Title: Chaetomium thermophilum CTHT_0061810, Vacuolar protein sorting-associated protein 1

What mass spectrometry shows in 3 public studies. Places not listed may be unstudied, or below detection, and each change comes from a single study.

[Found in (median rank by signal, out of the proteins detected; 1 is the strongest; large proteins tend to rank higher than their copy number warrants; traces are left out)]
mycelium; #100 of 3700 (1 study)
cultured cells; #670 of 5000 (1 study)

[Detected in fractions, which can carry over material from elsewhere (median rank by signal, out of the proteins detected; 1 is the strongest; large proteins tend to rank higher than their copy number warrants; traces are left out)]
cultured cells, high-molecular-weight SEC fractions; #150 of 3000 (1 study)